PNKP (FI07206p) in Drosophila melanogaster [Q9VHS0]

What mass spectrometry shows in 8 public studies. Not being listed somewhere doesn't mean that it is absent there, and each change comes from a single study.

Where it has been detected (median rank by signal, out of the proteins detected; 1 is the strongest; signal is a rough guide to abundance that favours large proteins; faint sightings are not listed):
• larva	#2500 of 5000 (1 study)
• testis	#3000 of 5700 (1 study)
• prepupa	#3500 of 6900 (1 study)
• S2R+ cells	#2800 of 4300 (1 study)

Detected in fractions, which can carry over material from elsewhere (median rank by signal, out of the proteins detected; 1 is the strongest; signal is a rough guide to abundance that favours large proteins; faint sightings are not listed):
• Kc167 cells, nucleus	#900 of 3600 (1 study)
• embryo, nucleus	#1000 of 3600 (1 study)

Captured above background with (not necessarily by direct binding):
• meta-loop anchor L24_A28 DNA vs control DNA pull-down — DNA pull-downs of in vitro assembled chromatin from Drosophila melanogaster embryo extract incubated with adult head nuclear extract — 2-fold (n=3)
• H2A.Z-FlagHA pull-down vs control pull-down — anti-FLAG pull-downs from Drosophila melanogaster ovaries — quantified only in H2A.Z bait (n=3)
• formaldehyde crosslinked vs non-crosslinked — oligo-dT polyA+ RNA pull-downs from Drosophila S2 cells — quantified only in FA (n=3)